Title: A0A287SZN7 (Epimerase domain-containing protein), Hordeum vulgare

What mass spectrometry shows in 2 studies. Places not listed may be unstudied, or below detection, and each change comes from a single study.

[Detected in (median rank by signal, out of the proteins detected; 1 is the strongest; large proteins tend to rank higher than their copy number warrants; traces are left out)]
* root  #660 of 1900 (1 study)
* root tip  #1100 of 3900 (1 study)
* shoot  #750 of 1800 (1 study)

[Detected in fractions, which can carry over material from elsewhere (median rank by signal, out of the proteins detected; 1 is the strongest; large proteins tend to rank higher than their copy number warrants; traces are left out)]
* root tip, chromosome-depleted fraction  #1100 of 4200 (1 study)